Title: Danio rerio rbbp7 (Histone-binding protein RBBP7)

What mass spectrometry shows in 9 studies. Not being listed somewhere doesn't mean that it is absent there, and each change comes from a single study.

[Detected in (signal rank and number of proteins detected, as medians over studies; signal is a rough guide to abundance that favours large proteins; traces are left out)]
endothelial cells	no. 140 of 2000 (1 study)
liver	no. 900 of 5200 (1 study)
embryo	no. 1100 of 5700 (2 studies, 730 to 1400)
testis	no. 470 of 1100 (1 study)
retina	no. 560 of 1300 (1 study)
PAC2 cells	no. 1300 of 6400 (1 study)
larva	no. 620 of 960 (1 study)
larval trunk	no. 1900 of 5700 (1 study)

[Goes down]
zebrafish PAC2 embryonic cell line cultured cells; day 28 (late stationary phase) vs day 4 (early exponential phase): 1.8× (n=3)